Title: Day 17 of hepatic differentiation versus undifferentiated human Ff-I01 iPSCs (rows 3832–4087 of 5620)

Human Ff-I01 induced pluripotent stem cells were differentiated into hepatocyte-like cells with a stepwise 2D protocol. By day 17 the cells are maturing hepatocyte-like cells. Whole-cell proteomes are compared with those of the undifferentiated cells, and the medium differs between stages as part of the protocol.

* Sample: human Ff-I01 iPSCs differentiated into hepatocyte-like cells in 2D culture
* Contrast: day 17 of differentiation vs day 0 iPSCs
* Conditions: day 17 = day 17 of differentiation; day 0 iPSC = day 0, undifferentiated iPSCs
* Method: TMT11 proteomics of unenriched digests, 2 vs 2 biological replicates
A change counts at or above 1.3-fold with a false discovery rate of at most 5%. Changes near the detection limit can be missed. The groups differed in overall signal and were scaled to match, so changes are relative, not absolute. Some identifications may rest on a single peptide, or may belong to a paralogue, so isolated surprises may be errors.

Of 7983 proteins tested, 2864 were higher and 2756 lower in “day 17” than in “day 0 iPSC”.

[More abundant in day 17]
* SLC25A38, Mitochondrial glycine transporter [2.9x, 2/2 agree]
* NDUFS1, NADH-ubiquinone oxidoreductase 75 kDa subunit, mitochondrial [2.9x, 2/2 agree]
* NDUFAF6, NADH dehydrogenase (ubiquinone) complex I, assembly factor 6 [2.9x, 2/2 agree]
* NT5DC3, 5'-nucleotidase domain-containing protein 3 [2.9x, 2/2 agree]
* RHOT2, Mitochondrial Rho GTPase 2 [2.9x, 2/2 agree]
* MYO10, Unconventional myosin-X [2.9x, 2/2 agree]
* DNAJA3, DnaJ homolog subfamily A member 3, mitochondrial [2.9x, 2/2 agree]
* HLA-C, HLA class I histocompatibility antigen, C alpha chain [2.9x, 2/2 agree]
* CHIC2, Cysteine-rich hydrophobic domain-containing protein 2 [2.9x, 2/2 agree]
* LAMTOR5, Ragulator complex protein LAMTOR5 [2.9x, 2/2 agree]
* SHROOM3, Protein Shroom3 [2.9x, 2/2 agree]
* STK11IP, Serine/threonine-protein kinase 11-interacting protein [2.9x, 2/2 agree]
* BLOC1S1, Biogenesis of lysosome-related organelles complex 1 subunit 1 [2.9x, 2/2 agree]
* RAB4A, Ras-related protein Rab-4A [2.9x, 2/2 agree]
* TIRAP, Toll/interleukin-1 receptor domain-containing adapter protein [2.9x, 2/2 agree]
* PYROXD2, Pyridine nucleotide-disulfide oxidoreductase domain-containing protein 2 [2.9x, 2/2 agree]
* HSPE1, 10 kDa heat shock protein, mitochondrial [2.9x, 2/2 agree]
* NODAL, Nodal homolog [2.9x, 2/2 agree]
* CDC42EP4, Cdc42 effector protein 4 [2.9x, 2/2 agree]
* SIL1, Nucleotide exchange factor SIL1 [2.9x, 2/2 agree]
* NDUFA13, NADH dehydrogenase [ubiquinone] 1 alpha subcomplex subunit 13 [2.9x, 2/2 agree]
* AFG3L2, Mitochondrial inner membrane m-AAA protease component AFG3L2 [2.9x, 2/2 agree]
* RRP8, Ribosomal RNA-processing protein 8 [2.9x, 2/2 agree]
* CACNB4, Voltage-dependent L-type calcium channel subunit beta-4 [2.9x, 2/2 agree]
* WARS2, Tryptophan--tRNA ligase, mitochondrial [2.9x, 2/2 agree]
* COLEC12, Collectin-12 [2.9x, 2/2 agree]
* RAB3IL1, Guanine nucleotide exchange factor for Rab-3A [2.9x, 2/2 agree]
* DHRS4, Dehydrogenase/reductase SDR family member 4 [2.9x, 2/2 agree]
* APLP2, Amyloid beta precursor like protein 2 [2.9x, 2/2 agree]
* TMEM30A, Cell cycle control protein 50A [2.9x, 2/2 agree]
* PISD, Phosphatidylserine decarboxylase proenzyme, mitochondrial [2.9x, 2/2 agree]
* SDC4, Syndecan-4 [2.9x, 2/2 agree]
* ANXA1, Annexin [2.9x, 2/2 agree]
* CDC42, Cell division control protein 42 homolog [2.9x, 2/2 agree]
* TXN2, Thioredoxin, mitochondrial [2.9x, 2/2 agree]
* NDUFS5, NADH dehydrogenase [ubiquinone] iron-sulfur protein 5 [2.9x, 2/2 agree]
* TMEM201, Transmembrane protein 201 [2.9x, 2/2 agree]
* FUNDC2, FUN14 domain-containing protein 2 [2.9x, 2/2 agree]
* PLOD2, Procollagen-lysine,2-oxoglutarate 5-dioxygenase 2 [2.9x, 2/2 agree]
* CLSTN3, Calsyntenin-3 [2.9x, 2/2 agree]
* RFT1, Protein RFT1 homolog [2.8x, 2/2 agree]
* NT5DC2, 5'-nucleotidase domain-containing protein 2 [2.8x, 2/2 agree]
* FHIP1B, FHF complex subunit HOOK-interacting protein 1B [2.8x, 2/2 agree]
* TOMM20, Mitochondrial import receptor subunit TOM20 homolog [2.8x, 2/2 agree]
* HECTD4, Probable E3 ubiquitin-protein ligase HECTD4 [2.8x, 2/2 agree]
* INPP5K, Inositol polyphosphate 5-phosphatase K [2.8x, 2/2 agree]
* COX7A2, Cytochrome c oxidase subunit 7A2, mitochondrial [2.8x, 2/2 agree]
* ZNF655, Zinc finger protein 655 [2.8x, 2/2 agree]
* RFLNA, Refilin-A [2.8x, 2/2 agree]
* RCE1, CAAX prenyl protease 2 [2.8x, 2/2 agree]
* SPTBN1, Spectrin beta chain, non-erythrocytic 1 [2.8x, 2/2 agree]
* TMEM134, Transmembrane protein 134 [2.8x, 2/2 agree]
* AMT, Aminomethyltransferase, mitochondrial [2.8x, 2/2 agree]
* TOM1L2, TOM1-like protein 2 [2.8x, 2/2 agree]
* BTD, Biotinidase [2.8x, 2/2 agree]
* MFF, Mitochondrial fission factor [2.8x, 2/2 agree]
* LMTK2, Serine/threonine-protein kinase LMTK2 [2.8x, 2/2 agree]
* H7C417, CRAL-TRIO domain-containing protein [2.8x, 2/2 agree]
* ATP5F1D, ATP synthase F(1) complex subunit delta, mitochondrial [2.8x, 2/2 agree]
* MAFG, Transcription factor MafG [2.8x, 2/2 agree]
* CLYBL, Citramalyl-CoA lyase, mitochondrial [2.8x, 2/2 agree]
* ATP5MK, ATP synthase F(0) complex subunit k, mitochondrial [2.8x, 2/2 agree]
* IGF1R, Tyrosine-protein kinase receptor [2.8x, 2/2 agree]
* NHSL1, NHS-like protein 1 [2.8x, 2/2 agree]
* MRPL14, Large ribosomal subunit protein uL14m [2.8x, 2/2 agree]
* TMEM109, Voltage-gated monoatomic cation channel TMEM109 [2.8x, 2/2 agree]
* TADA2B, Transcriptional adapter 2-beta [2.8x, 2/2 agree]
* RAC1, Ras-related C3 botulinum toxin substrate 1 [2.8x, 2/2 agree]
* GBF1, Golgi-specific brefeldin A-resistance guanine nucleotide exchange factor 1 [2.8x, 2/2 agree]
* NDEL1, Nuclear distribution protein nudE-like 1 [2.8x, 2/2 agree]
* NDUFS3, NADH dehydrogenase [ubiquinone] iron-sulfur protein 3, mitochondrial [2.8x, 2/2 agree]
* EMC2, ER membrane protein complex subunit 2 [2.8x, 2/2 agree]
* ANXA6, Annexin [2.8x, 2/2 agree]
* WLS, Protein wntless homolog [2.8x, 2/2 agree]
* PCYT2, Ethanolamine-phosphate cytidylyltransferase [2.8x, 2/2 agree]
* TXNDC15, Thioredoxin domain-containing protein 15 [2.8x, 2/2 agree]
* MACROD1, ADP-ribose glycohydrolase MACROD1 [2.8x, 2/2 agree]
* NDUFB9, NADH dehydrogenase [ubiquinone] 1 beta subcomplex subunit 9 [2.8x, 2/2 agree]
* HEPH, Hephaestin [2.8x, 2/2 agree]
* SLC11A2, Natural resistance-associated macrophage protein 2 [2.8x, 2/2 agree]
* PKP4, Plakophilin-4 [2.8x, 2/2 agree]
* LAMTOR3, Ragulator complex protein LAMTOR3 [2.8x, 2/2 agree]
* ZDHHC7, Palmitoyltransferase ZDHHC7 [2.8x, 2/2 agree]
* DHRS13, Dehydrogenase/reductase SDR family member 13 [2.8x, 2/2 agree]
* EHD1, EH domain-containing protein 1 [2.8x, 2/2 agree]
* OSTM1, Osteopetrosis-associated transmembrane protein 1 [2.8x, 2/2 agree]
* FN3K, Fructosamine-3-kinase [2.8x, 2/2 agree]
* PGPEP1, Pyroglutamyl-peptidase 1 [2.8x, 2/2 agree]
* HAGH, Hydroxyacylglutathione hydrolase, mitochondrial [2.8x, 2/2 agree]
* MFSD5, Molybdate-anion transporter [2.7x, 2/2 agree]
* NCSTN, Nicastrin [2.7x, 2/2 agree]
* SEC14L1, SEC14-like protein 1 [2.7x, 2/2 agree]
* PHB2, Prohibitin-2 [2.7x, 2/2 agree]
* NDUFV3, NADH dehydrogenase [ubiquinone] flavoprotein 3, mitochondrial [2.7x, 2/2 agree]
* MIEF2, Mitochondrial dynamics protein MID49 [2.7x, 2/2 agree]
* RRAGC, Ras-related GTP-binding protein C [2.7x, 2/2 agree]
* DST, Dystonin [2.7x, 2/2 agree]
* RNF149, E3 ubiquitin-protein ligase RNF149 [2.7x, 2/2 agree]
* NDUFB6, NADH dehydrogenase [ubiquinone] 1 beta subcomplex subunit 6 [2.7x, 2/2 agree]
* LASS5, Ceramide synthase 5 [2.7x, 2/2 agree]
* ARPC3, Actin-related protein 2/3 complex subunit 3 [2.7x, 2/2 agree]
* FZD8, Frizzled-8 [2.7x, 2/2 agree]
* OGDH, 2-oxoglutarate dehydrogenase complex component E1 [2.7x, 2/2 agree]
* ROBO2, Roundabout homolog 2 [2.7x, 2/2 agree]
* SERF2, Small EDRK-rich factor 2 [2.7x, 2/2 agree]
* INPP5A, Type I inositol 1,4,5-trisphosphate 5-phosphatase [2.7x, 2/2 agree]
* UQCRC2, Cytochrome b-c1 complex subunit 2, mitochondrial [2.7x, 2/2 agree]
* ZNF521, Zinc finger protein 521 [2.7x, 2/2 agree]
* MINDY1, Ubiquitin carboxyl-terminal hydrolase MINDY-1 [2.7x, 2/2 agree]
* VCAN, Versican core protein [2.7x, 2/2 agree]
* TMEM126B, Complex I assembly factor TMEM126B, mitochondrial [2.7x, 2/2 agree]
* STX8, Syntaxin-8 [2.7x, 2/2 agree]
* HCCS, Holocytochrome c-type synthase [2.7x, 2/2 agree]
* MRPL27, 39S ribosomal protein L27, mitochondrial [2.7x, 2/2 agree]
* CCDC174, Coiled-coil domain-containing protein 174 [2.7x, 2/2 agree]
* DENND2B, DENN domain-containing protein 2B [2.7x, 2/2 agree]
* LRRFIP2, Leucine-rich repeat flightless-interacting protein 2 [2.7x, 2/2 agree]
* SDC2, Syndecan [2.7x, 2/2 agree]
* ARFIP2, Arfaptin-2 [2.7x, 2/2 agree]
* SLC35A3, UDP-N-acetylglucosamine transporter [2.7x, 2/2 agree]
* CHST12, Carbohydrate sulfotransferase 12 [2.7x, 2/2 agree]
* SETD9, SET domain-containing protein 9 [2.7x, 2/2 agree]
* SPTAN1, Spectrin alpha chain, non-erythrocytic 1 [2.7x, 2/2 agree]
* ATP5PF, ATP synthase peripheral stalk subunit F6, mitochondrial [2.7x, 2/2 agree]
* B4DLN1, Mitochondrial dicarboxylate carrier [2.7x, 2/2 agree]
* SMPD2, Sphingomyelin phosphodiesterase 2 [2.7x, 2/2 agree]
* STOML2, Stomatin-like protein 2, mitochondrial [2.7x, 2/2 agree]
* ARMH3, Armadillo-like helical domain-containing protein 3 [2.7x, 2/2 agree]

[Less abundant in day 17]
* NUDT21, Cleavage and polyadenylation specificity factor subunit 5 [2.3x, 2/2 agree]
* HAUS5, HAUS augmin-like complex subunit 5 [2.3x, 2/2 agree]
* ACLY, ATP-citrate synthase [2.3x, 2/2 agree]
* CETN2, Centrin-2 [2.3x, 2/2 agree]
* KIF5B, Kinesin-1 heavy chain [2.3x, 2/2 agree]
* CDC23, Cell division cycle protein 23 homolog [2.3x, 2/2 agree]
* HCFC1, Host cell factor 1 [2.3x, 2/2 agree]
* SMARCD1, SWI/SNF-related matrix-associated actin-dependent regulator of chromatin subfamily D member 1 [2.3x, 2/2 agree]
* DDA1, DET1- and DDB1-associated protein 1 [2.3x, 2/2 agree]
* FAM50A, Protein FAM50A [2.3x, 2/2 agree]
* VPS28, Vacuolar protein sorting-associated protein 28 homolog [2.3x, 2/2 agree]
* NCL, Nucleolin [2.3x, 2/2 agree]
* CNOT7, CCR4-NOT transcription complex subunit 7 [2.3x, 2/2 agree]
* DDT, D-dopachrome decarboxylase [2.3x, 2/2 agree]
* SMG6, Telomerase-binding protein EST1A [2.3x, 2/2 agree]
* SMAP1, Stromal membrane-associated protein 1 [2.3x, 2/2 agree]
* LTN1, E3 ubiquitin-protein ligase listerin [2.3x, 2/2 agree]
* VPS37A, Vacuolar protein sorting-associated protein 37A [2.3x, 2/2 agree]
* STAMBP, STAM-binding protein [2.3x, 2/2 agree]
* SMAD4, Mothers against decapentaplegic homolog [2.3x, 2/2 agree]
* GCLM, Glutamate--cysteine ligase regulatory subunit [2.3x, 2/2 agree]
* GDPGP1, GDP-D-glucose phosphorylase 1 [2.3x, 2/2 agree]
* RECQL, ATP-dependent DNA helicase Q1 [2.3x, 2/2 agree]
* PRDX6, Peroxiredoxin-6 [2.3x, 2/2 agree]
* RNF40, E3 ubiquitin-protein ligase BRE1B [2.3x, 2/2 agree]
* RAB3GAP1, Rab3 GTPase-activating protein catalytic subunit [2.3x, 2/2 agree]
* POLR1C, DNA-directed RNA polymerases I and III subunit RPAC1 [2.3x, 2/2 agree]
* PRR5-ARHGAP8, Rho GTPase-activating protein 8 [2.3x, 2/2 agree]
* SALL1, Sal-like protein 1 [2.3x, 2/2 agree]
* SUMO2, Small ubiquitin-related modifier 2 [2.3x, 2/2 agree]
* CEP78, Centrosomal protein of 78 kDa [2.3x, 2/2 agree]
* ANAPC4, Anaphase-promoting complex subunit 4 [2.3x, 2/2 agree]
* MEPCE, 7SK snRNA methylphosphate capping enzyme [2.3x, 2/2 agree]
* MSN, Moesin [2.3x, 2/2 agree]
* PPP1R7, Protein phosphatase 1 regulatory subunit 7 [2.3x, 2/2 agree]
* XRCC6, X-ray repair cross-complementing protein 6 [2.3x, 2/2 agree]
* HNRNPUL1, Heterogeneous nuclear ribonucleoprotein U-like protein 1 [2.3x, 2/2 agree]
* SCML2, Sex comb on midleg-like protein 2 [2.3x, 2/2 agree]
* WFIKKN1, WAP, Kazal, immunoglobulin, Kunitz and NTR domain-containing protein 1 [2.3x, 2/2 agree]
* EIF3B, Eukaryotic translation initiation factor 3 subunit B [2.3x, 2/2 agree]
* CERT1, Ceramide transfer protein [2.3x, 2/2 agree]
* POLR3A, DNA-directed RNA polymerase III subunit RPC1 [2.3x, 2/2 agree]
* PLS1, Plastin-1 [2.3x, 2/2 agree]
* TSC22D4, TSC22 domain family protein 4 [2.3x, 2/2 agree]
* PEX5, Peroxisomal targeting signal 1 receptor [2.3x, 2/2 agree]
* UBQLN2, Ubiquilin-2 [2.3x, 2/2 agree]
* DENR, Density-regulated protein [2.3x, 2/2 agree]
* EEFSEC, Selenocysteine-specific elongation factor [2.3x, 2/2 agree]
* FGD1, FYVE, RhoGEF and PH domain-containing protein 1 [2.3x, 2/2 agree]
* APP, Amyloid-beta precursor protein [2.3x, 2/2 agree]
* USP8, Ubiquitin carboxyl-terminal hydrolase 8 [2.3x, 2/2 agree]
* ZNF771, Zinc finger protein 771 [2.3x, 2/2 agree]
* KNL1, Outer kinetochore KNL1 complex subunit KNL1 [2.3x, 2/2 agree]
* PTK2, Focal adhesion kinase 1 [2.3x, 2/2 agree]
* CNOT11, CCR4-NOT transcription complex subunit 11 [2.2x, 2/2 agree]
* TARBP2, RISC-loading complex subunit TARBP2 [2.2x, 2/2 agree]
* RSU1, Ras suppressor protein 1 [2.2x, 2/2 agree]
* UPF3B, Regulator of nonsense transcripts 3B [2.2x, 2/2 agree]
* SMC3, Structural maintenance of chromosomes protein 3 [2.2x, 2/2 agree]
* TUBGCP3, Gamma-tubulin complex component 3 [2.2x, 2/2 agree]
* STEEP1, STING ER exit protein [2.2x, 2/2 agree]
* ORC4, Origin recognition complex subunit 4 [2.2x, 2/2 agree]
* API5, Apoptosis inhibitor 5 [2.2x, 2/2 agree]
* KLHL7, Kelch-like protein 7 [2.2x, 2/2 agree]
* PTPN11, Tyrosine-protein phosphatase non-receptor type 11 [2.2x, 2/2 agree]
* SMC5, Structural maintenance of chromosomes protein 5 [2.2x, 2/2 agree]
* KIRREL1, Kin of IRRE-like protein 1 [2.2x, 2/2 agree]
* OSGEP, tRNA N6-adenosine threonylcarbamoyltransferase [2.2x, 2/2 agree]
* CCNL2, Cyclin-L2 [2.2x, 2/2 agree]
* YBX1, Y-box-binding protein 1 [2.2x, 2/2 agree]
* MAP1LC3A, Microtubule-associated protein 1 light chain 3 alpha [2.2x, 2/2 agree]
* UHRF2, E3 ubiquitin-protein ligase UHRF2 [2.2x, 2/2 agree]
* NEDD8-MDP1, Magnesium-dependent phosphatase 1 [2.2x, 2/2 agree]
* ARG2, Arginase-2, mitochondrial [2.2x, 2/2 agree]
* COMMD1, COMM domain-containing protein 1 [2.2x, 2/2 agree]
* CYFIP2, Cytoplasmic FMR1-interacting protein 2 [2.2x, 2/2 agree]
* CSTB, Cystatin-B [2.2x, 2/2 agree]
* KAT7, Histone acetyltransferase KAT7 [2.2x, 2/2 agree]
* NXN, Nucleoredoxin [2.2x, 2/2 agree]
* EIF4G3, Eukaryotic translation initiation factor 4 gamma 3 [2.2x, 2/2 agree]
* POLR1E, DNA-directed RNA polymerase I subunit RPA49 [2.2x, 2/2 agree]
* LSM2, U6 snRNA-associated Sm-like protein LSm2 [2.2x, 2/2 agree]
* TPT1, Translationally-controlled tumor protein [2.2x, 2/2 agree]
* TRAPPC2L, Trafficking protein particle complex subunit 2-like protein [2.2x, 2/2 agree]
* CSNK2B, Casein kinase II subunit beta [2.2x, 2/2 agree]
* UTP14A, U3 small nucleolar RNA-associated protein 14 homolog A [2.2x, 2/2 agree]
* NAGK, N-acetyl-D-glucosamine kinase [2.2x, 2/2 agree]
* RSBN1, Lysine-specific demethylase 9 [2.2x, 2/2 agree]
* EIF3G, Eukaryotic translation initiation factor 3 subunit G [2.2x, 2/2 agree]
* ERICH1, Glutamate-rich protein 1 [2.2x, 2/2 agree]
* PSMD11, 26S proteasome non-ATPase regulatory subunit 11 [2.2x, 2/2 agree]
* NPEPL1, Probable aminopeptidase NPEPL1 [2.2x, 2/2 agree]
* ARHGEF7, Rho guanine nucleotide exchange factor 7 [2.2x, 2/2 agree]
* DDX18, ATP-dependent RNA helicase DDX18 [2.2x, 2/2 agree]
* GIGYF2, GRB10-interacting GYF protein 2 [2.2x, 2/2 agree]
* YBEY, Endoribonuclease YbeY [2.2x, 2/2 agree]
* TMED8, Protein TMED8 [2.2x, 2/2 agree]
* NSUN2, RNA cytosine C(5)-methyltransferase NSUN2 [2.2x, 2/2 agree]
* CWF19L2, CWF19-like protein 2 [2.2x, 2/2 agree]
* PUM1, Pumilio homolog 1 [2.2x, 2/2 agree]
* WWP1, NEDD4-like E3 ubiquitin-protein ligase WWP1 [2.2x, 2/2 agree]
* WRAP53, Telomerase Cajal body protein 1 [2.2x, 2/2 agree]
* IRAK1, Interleukin-1 receptor-associated kinase 1 [2.2x, 2/2 agree]
* PSMD13, 26S proteasome non-ATPase regulatory subunit 13 [2.2x, 2/2 agree]
* TBC1D17, TBC1 domain family member 17 [2.2x, 2/2 agree]
* SRFBP1, Serum response factor-binding protein 1 [2.2x, 2/2 agree]
* XPNPEP1, Xaa-Pro aminopeptidase 1 [2.2x, 2/2 agree]
* CCDC50, Coiled-coil domain-containing protein 50 [2.2x, 2/2 agree]
* PAK1IP1, p21-activated protein kinase-interacting protein 1 [2.2x, 2/2 agree]
* GGACT, Gamma-glutamylaminecyclotransferase [2.2x, 2/2 agree]
* FERMT2, Fermitin family homolog 2 [2.2x, 2/2 agree]
* GOLPH3L, Golgi phosphoprotein 3-like [2.2x, 2/2 agree]
* HIP1, Huntingtin-interacting protein 1 [2.2x, 2/2 agree]
* GEMIN8, Gem-associated protein 8 [2.2x, 2/2 agree]
* PWWP2A, PWWP domain-containing protein 2A [2.2x, 2/2 agree]
* AGO1, Protein argonaute-1 [2.2x, 2/2 agree]
* SIRT6, NAD-dependent protein deacylase sirtuin-6 [2.2x, 2/2 agree]
* SRR, Serine racemase [2.2x, 2/2 agree]
* CD55, Complement decay-accelerating factor [2.2x, 2/2 agree]
* FAM98A, Protein FAM98A [2.2x, 2/2 agree]
* DHX36, ATP-dependent RNA helicase DHX36 [2.2x, 2/2 agree]
* CUL3, Cullin-3 [2.2x, 2/2 agree]
* AAAS, Aladin [2.2x, 2/2 agree]
* RXRB, Retinoic acid receptor RXR-beta [2.2x, 2/2 agree]
* RPS5, 40S ribosomal protein S5 [2.2x, 2/2 agree]
* SUDS3, Sin3 histone deacetylase corepressor complex component SDS3 [2.2x, 2/2 agree]
* HSPA8, Heat shock cognate 71 kDa protein [2.2x, 2/2 agree]
* COMMD4, COMM domain-containing protein 4 [2.2x, 2/2 agree]